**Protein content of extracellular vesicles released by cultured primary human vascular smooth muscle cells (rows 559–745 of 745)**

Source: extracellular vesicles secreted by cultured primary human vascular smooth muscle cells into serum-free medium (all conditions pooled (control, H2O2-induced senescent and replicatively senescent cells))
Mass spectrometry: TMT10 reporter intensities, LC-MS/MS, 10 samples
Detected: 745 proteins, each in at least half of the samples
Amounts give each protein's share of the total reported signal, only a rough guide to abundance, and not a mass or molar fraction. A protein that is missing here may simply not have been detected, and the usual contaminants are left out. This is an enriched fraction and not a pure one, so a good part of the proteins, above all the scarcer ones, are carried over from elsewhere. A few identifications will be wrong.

| rank | gene | description | share (%) |
| --- | --- | --- | --- |
| 559 | NCL | Nucleolin | 0.026 |
| 560 | HK1 | Hexokinase-1 | 0.026 |
| 561 | GNAI3 | Guanine nucleotide-binding protein G(i) subunit alpha-3 | 0.025 |
| 562 | PVR | Poliovirus receptor | 0.025 |
| 563 | SEC22B | Vesicle-trafficking protein SEC22b | 0.025 |
| 564 | CARS1 | Cysteine--tRNA ligase, cytoplasmic | 0.025 |
| 565 | RPL12 | Large ribosomal subunit protein uL11 | 0.025 |
| 566 | FBLN2 | Fibulin-2 | 0.024 |
| 567 | PLIN3 | Perilipin-3 | 0.024 |
| 568 | SLC44A1 | Choline transporter-like protein 1 | 0.024 |
| 569 | PI4KA | Phosphatidylinositol 4-kinase alpha | 0.024 |
| 570 | RPS27L | Ribosomal protein eS27-like | 0.024 |
| 571 | LRRC17 | Leucine-rich repeat-containing protein 17 | 0.024 |
| 572 | PFKM | ATP-dependent 6-phosphofructokinase, muscle type | 0.024 |
| 573 | TMPRSS13/PRSS3 | Transmembrane protease serine 13 | 0.023 |
| 574 | SERPINF1 | Pigment epithelium-derived factor | 0.023 |
| 575 | EFEMP1 | EGF containing fibulin-like extracellular matrix protein 1 isoform 2 | 0.023 |
| 576 | HDLBP | Vigilin | 0.023 |
| 577 | ATP2A2 | Sarcoplasmic/endoplasmic reticulum calcium ATPase 2 | 0.023 |
| 578 | STRAP | Serine-threonine kinase receptor-associated protein | 0.023 |
| 579 | EIF3E | Eukaryotic translation initiation factor 3 subunit E | 0.023 |
| 580 | UGDH | UDP-glucose 6-dehydrogenase | 0.023 |
| 581 | ASPH | Aspartyl/asparaginyl beta-hydroxylase | 0.023 |
| 582 | PCYOX1 | Prenylcysteine oxidase 1 | 0.023 |
| 583 | PDLIM7 | PDZ and LIM domain protein 7 | 0.022 |
| 584 | EIF3H | Eukaryotic translation initiation factor 3 subunit H | 0.022 |
| 585 | CAPNS1 | Calpain small subunit 1 | 0.022 |
| 586 | IGFBP7 | Insulin-like growth factor-binding protein 7 | 0.022 |
| 587 | SLC39A14 | Metal cation symporter ZIP14 | 0.022 |
| 588 | STT3A | Dolichyl-diphosphooligosaccharide--protein glycosyltransferase subunit STT3A | 0.022 |
| 589 | TALDO1 | Transaldolase | 0.022 |
| 590 | PIGR | Polymeric immunoglobulin receptor | 0.021 |
| 591 | MXRA7 | Matrix-remodeling-associated protein 7 | 0.021 |
| 592 | FST | Follistatin | 0.021 |
| 593 | CSRP1 | Cysteine and glycine-rich protein 1 | 0.021 |
| 594 | NIBAN1 | Protein Niban 1 | 0.021 |
| 595 | PHGDH | D-3-phosphoglycerate dehydrogenase | 0.021 |
| 596 | PRKAR1A | cAMP-dependent protein kinase type I-alpha regulatory subunit | 0.021 |
| 597 | KARS1 | Lysine--tRNA ligase | 0.021 |
| 598 | PSMA2 | Proteasome subunit alpha type-2 | 0.02 |
| 599 | RPL11 | Large ribosomal subunit protein uL5 | 0.02 |
| 600 | RPN2 | Dolichyl-diphosphooligosaccharide--protein glycosyltransferase subunit 2 | 0.02 |
| 601 | SRI | Sorcin | 0.02 |
| 602 | 2 |  | 0.02 |
| 603 | YWHAH | 14-3-3 protein eta | 0.02 |
| 604 | APOE | Apolipoprotein E | 0.019 |
| 605 | NDRG1 | Protein NDRG1 | 0.019 |
| 606 | CXCL5 | C-X-C motif chemokine 5 | 0.019 |
| 607 | PYGB | Glycogen phosphorylase, brain form | 0.019 |
| 608 | DLG1 | Disks large homolog 1 | 0.019 |
| 609 | ADAM9 | Disintegrin and metalloproteinase domain-containing protein 9 | 0.019 |
| 610 | HP1BP3 | Heterochromatin protein 1-binding protein 3 | 0.019 |
| 611 | KPNB1 | Importin subunit beta-1 | 0.019 |
| 612 | RAB23 | Ras-related protein Rab-23 | 0.018 |
| 613 | CD109 | CD109 antigen | 0.018 |
| 614 | VDAC1 | Non-selective voltage-gated ion channel VDAC1 | 0.018 |
| 615 | ARPC5 | Actin-related protein 2/3 complex subunit 5 | 0.018 |
| 616 | TPBG | Trophoblast glycoprotein | 0.018 |
| 617 | ACADVL | Very long-chain specific acyl-CoA dehydrogenase, mitochondrial | 0.018 |
| 618 | GCN1 | Stalled ribosome sensor GCN1 | 0.018 |
| 619 | ARPC4 | Actin-related protein 2/3 complex subunit 4 | 0.018 |
| 620 | GLRX3 | Glutaredoxin-3 | 0.018 |
| 621 | CMPK1 | UMP-CMP kinase | 0.018 |
| 622 | GSTP1 | Glutathione S-transferase P | 0.018 |
| 623 | FLOT1 | Flotillin-1 | 0.017 |
| 624 | GAS6 | Growth arrest-specific protein 6 | 0.017 |
| 625 | GARS1 | Glycine--tRNA ligase | 0.017 |
| 626 | HNRNPC | Heterogeneous nuclear ribonucleoproteins C1/C2 | 0.017 |
| 627 | PALLD | Palladin | 0.017 |
| 628 | RPS17 | Small ribosomal subunit protein eS17 | 0.017 |
| 629 | CNN2 | Calponin-2 | 0.017 |
| 630 | CTTN | Src substrate cortactin | 0.016 |
| 631 | UGGT1 | UDP-glucose:glycoprotein glucosyltransferase 1 | 0.016 |
| 632 | ARF4 | ADP-ribosylation factor 4 | 0.016 |
| 633 | LTBP1 | Latent-transforming growth factor beta-binding protein 1 | 0.016 |
| 634 | ANGPTL2 | Angiopoietin-related protein 2 | 0.016 |
| 635 | PSMB2 | Proteasome subunit beta type-2 | 0.016 |
| 636 | IKBIP | Inhibitor of nuclear factor kappa-B kinase-interacting protein | 0.015 |
| 637 | CFL2 | Cofilin-2 | 0.015 |
| 638 | APP | Amyloid-beta precursor protein | 0.015 |
| 639 | SH3GL1 | Endophilin-A2 | 0.015 |
| 640 | PAK2 | Serine/threonine-protein kinase PAK 2 | 0.015 |
| 641 | CTHRC1 | Collagen triple helix repeat-containing protein 1 | 0.015 |
| 642 | NUDC | Nuclear migration protein nudC | 0.014 |
| 643 | EIF3K | Eukaryotic translation initiation factor 3 subunit K | 0.014 |
| 644 | HEXB | Beta-hexosaminidase subunit beta | 0.014 |
| 645 | ST13/ST13P4 | Hsc70-interacting protein | 0.014 |
| 646 | SYNCRIP/HNRNPR | Heterogeneous nuclear ribonucleoprotein Q | 0.014 |
| 647 | SERBP1 | SERPINE1 mRNA-binding protein 1 | 0.014 |
| 648 | SH3BGRL3 | SH3 domain-binding glutamic acid-rich-like protein 3 | 0.014 |
| 649 | MPZL1 | Myelin protein zero-like protein 1 | 0.014 |
| 650 | SLC25A5 | ADP/ATP translocase 2 | 0.014 |
| 651 | GLB1 | Beta-galactosidase | 0.013 |
| 652 | MTHFD1 | C-1-tetrahydrofolate synthase, cytoplasmic | 0.013 |
| 653 | CAPZA1 | F-actin-capping protein subunit alpha-1 | 0.013 |
| 654 | LAMP1 | Lysosome-associated membrane glycoprotein 1 | 0.013 |
| 655 | EIF2S3/EIF2S3B | Eukaryotic translation initiation factor 2 subunit 3 | 0.012 |
| 656 | GLUD1/GLUD2 | Glutamate dehydrogenase 1, mitochondrial | 0.012 |
| 657 | CPNE3 | Copine-3 | 0.012 |
| 658 | PRDX3 | Thioredoxin-dependent peroxide reductase, mitochondrial | 0.012 |
| 659 | MAPRE1 | Microtubule-associated protein RP/EB family member 1 | 0.012 |
| 660 | ESD | S-formylglutathione hydrolase | 0.011 |
| 661 | PGRMC2 | Membrane-associated progesterone receptor component 2 | 0.011 |
| 662 | PSMB3 | Proteasome subunit beta type-3 | 0.011 |
| 663 | COL18A1 | Collagen alpha-1(XVIII) chain | 0.011 |
| 664 | PIP4K2A/PIP4K2B | Phosphatidylinositol 5-phosphate 4-kinase type-2 alpha | 0.011 |
| 665 | VPS26A | Vacuolar protein sorting-associated protein 26A | 0.01 |
| 666 | PRDX6 | Peroxiredoxin-6 | 0.01 |
| 667 | IST1 | IST1 homolog | 0.01 |
| 668 | ERP44 | Endoplasmic reticulum resident protein 44 | 0.0098 |
| 669 | RAP2B/RAP2C/RAP2A | Ras-related protein Rap-2b | 0.0097 |
| 670 | B4DVJ0 | Glucose-6-phosphate isomerase | 0.0095 |
| 671 | RTN3 | Reticulon-3 | 0.0093 |
| 672 | DIP2B/DIP2A | Disco-interacting protein 2 homolog B | 0.0091 |
| 673 | HGFAC | Hepatocyte growth factor activator serine protease | 0.009 |
| 674 | CSTB | Cystatin-B | 0.0086 |
| 675 | ASL | Argininosuccinate lyase | 0.0079 |
| 676 | PGM3 | Phosphoacetylglucosamine mutase | 0.0078 |
| 677 | S100A8 | Protein S100-A8 | 0.0078 |
| 678 | INS/INS-IGF2 | Insulin | 0.0077 |
| 679 | CTSB | Cathepsin B | 0.0076 |
| 680 | IGF2R | Cation-independent mannose-6-phosphate receptor | 0.0073 |
| 681 | AARS1 | Alanine--tRNA ligase, cytoplasmic | 0.0072 |
| 682 | CLEC11A | C-type lectin domain family 11 member A | 0.007 |
| 683 | UBE2L3/UBE2L5 | Ubiquitin-conjugating enzyme E2 L3 | 0.0068 |
| 684 | DNAJA2 | DnaJ homolog subfamily A member 2 | 0.0068 |
| 685 | RAB10 | Ras-related protein Rab-10 | 0.0065 |
| 686 | CFH | Complement factor H | 0.0064 |
| 687 | FSTL1 | Follistatin-related protein 1 | 0.0063 |
| 688 | YARS1 | Tyrosine--tRNA ligase, cytoplasmic | 0.0063 |
| 689 | NRDC | Nardilysin | 0.0062 |
| 690 | S100A16 | Protein S100-A16 | 0.0061 |
| 691 | DCN | Decorin | 0.0061 |
| 692 | RAD23B | UV excision repair protein RAD23 homolog B | 0.0061 |
| 693 | RNH1 | Ribonuclease inhibitor | 0.006 |
| 694 | DYNLL1 | Dynein light chain 1, cytoplasmic | 0.006 |
| 695 | VBP1 | Prefoldin subunit 3 | 0.006 |
| 696 | CDC37 | Hsp90 co-chaperone Cdc37 | 0.0058 |
| 697 | RCN3 | Reticulocalbin-3 | 0.0057 |
| 698 | FABP5 | Fatty acid-binding protein 5 | 0.0053 |
| 699 | SRPX | Sushi repeat-containing protein SRPX | 0.0051 |
| 700 | HEL-213 | Immunoglobulin kappa light chain | 0.0048 |
| 701 | PICALM | Phosphatidylinositol-binding clathrin assembly protein | 0.0048 |
| 702 | STXBP3 | Syntaxin-binding protein 3 | 0.0047 |
| 703 | CTNND1 | Catenin delta-1 | 0.0047 |
| 704 | SCRN1 | Secernin-1 | 0.0046 |
| 705 | FSCN1 | Fascin | 0.0043 |
| 706 | UBR4 | E3 ubiquitin-protein ligase UBR4 | 0.0038 |
| 707 | COPS5 | COP9 signalosome complex subunit 5 | 0.0036 |
| 708 | ADAM10 | Disintegrin and metalloproteinase domain-containing protein 10 | 0.0035 |
| 709 | PCBP1/PCBP3 | Poly(rC)-binding protein 1 | 0.0035 |
| 710 | CASK | Peripheral plasma membrane protein CASK | 0.0034 |
| 711 | PRDX5 | Peroxiredoxin-5, mitochondrial | 0.0033 |
| 712 | CSPG4 | Chondroitin sulfate proteoglycan 4 | 0.0033 |
| 713 | TARS1 | Threonine--tRNA ligase 1, cytoplasmic | 0.0032 |
| 714 | CBR1/CBR3 | Carbonyl reductase [NADPH] 1 | 0.0029 |
| 715 | OLA1 | Obg-like ATPase 1 | 0.0028 |
| 716 | FARSA | Phenylalanine--tRNA ligase alpha subunit | 0.0024 |
| 717 | MRC2 | C-type mannose receptor 2 | 0.0023 |
| 718 | TGOLN2 | Trans-Golgi network integral membrane protein 2 | 0.0023 |
| 719 | AOC2/AOC3 | Amine oxidase [copper-containing] 2 | 0.0022 |
| 720 | TUBA1A/TUBA3E | Tubulin alpha-1A chain | 0.002 |
| 721 | SLC4A7 | Sodium bicarbonate cotransporter 3 | 0.002 |
| 722 | STIP1 | Stress-induced-phosphoprotein 1 | 0.002 |
| 723 | NUDT5 | ADP-sugar pyrophosphatase | 0.0019 |
| 724 | STC2 | Stanniocalcin-2 | 0.0017 |
| 725 | CTPS1 | CTP synthase 1 | 0.0016 |
| 726 | RANBP1 | Ran-specific GTPase-activating protein | 0.0014 |
| 727 | SEC23A | Protein transport protein Sec23A | 0.0013 |
| 728 | KRT7 | Keratin, type II cytoskeletal 7 | 0.0013 |
| 729 | AMPD2 | AMP deaminase 2 | 0.0013 |
| 730 | LRRFIP1 | Leucine-rich repeat flightless-interacting protein 1 | 0.0012 |
| 731 | DNAJB11 | DnaJ homolog subfamily B member 11 | 0.00089 |
| 732 | PA2G4 | Proliferation-associated protein 2G4 | 0.00083 |
| 733 | XRCC6 | X-ray repair cross-complementing protein 6 | 0.00077 |
| 734 | BLMH | Bleomycin hydrolase | 0.00076 |
| 735 | SDC4 | Syndecan-4 | 0.00076 |
| 736 | HARS1/HARS2 | Histidine--tRNA ligase, cytoplasmic | 0.00075 |
| 737 | SNX3 | Sorting nexin-3 | 0.00063 |
| 738 | CAPN1 | Calpain-1 catalytic subunit | 0.00054 |
| 739 | CDH11 | Cadherin-11 | 0.00045 |
| 740 | CAD | Multifunctional protein CAD | 0.00038 |
| 741 | ANXA3 | Annexin A3 | 0.00032 |
| 742 | EIF3M | Eukaryotic translation initiation factor 3 subunit M | 0.0003 |
| 743 | AKR1B1 | Aldo-keto reductase family 1 member B1 | 0.00023 |
| 744 | TPD52L2 | Tumor protein D54 | 0.0002 |
| 745 | SLC25A6 | ADP/ATP translocase 3 | 0.0001 |